== Protein changes after nine days of differentiation of primary rat oligodendrocyte precursor cells ==

Primary oligodendrocyte precursor cells from neonatal rat cortex were expanded with PDGF and bFGF. They were then switched to a medium with thyroid hormone (T3) and CNTF that drives them to mature into oligodendrocytes. Cells at the end of a nine-day differentiation period are compared with cells taken at the switch.

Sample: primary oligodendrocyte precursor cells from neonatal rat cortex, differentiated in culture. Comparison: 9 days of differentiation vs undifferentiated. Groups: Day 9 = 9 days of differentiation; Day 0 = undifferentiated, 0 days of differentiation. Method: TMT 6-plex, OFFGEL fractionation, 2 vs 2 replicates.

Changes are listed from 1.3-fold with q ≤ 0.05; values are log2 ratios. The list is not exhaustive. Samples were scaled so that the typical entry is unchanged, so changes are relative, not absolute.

Of 2373 proteins tested, 4 were higher and none lower in “Day 9” than in “Day 0”.

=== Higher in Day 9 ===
Gene name	Protein id	Description	Log2 ratio	Consistent replicates
Htra1	Q9QZK5	Serine protease HTRA1	+3.7	2/2
Mgll	Q8R431	Monoglyceride lipase	+3.6	2/2
Slc2a1	P11167	Solute carrier family 2, facilitated glucose transporter member 1	+3.1	2/2
Glul	P09606	Glutamine synthetase	+2.5	2/2

HTRA1, monoglyceride lipase, the glucose transporter GLUT1 and glutamine synthetase are higher. All four increased progressively through the differentiation period. These proteins are also abundant in astrocytes, and CNTF can promote astrocyte differentiation, so astrocytes growing in the culture may account for part of the increase.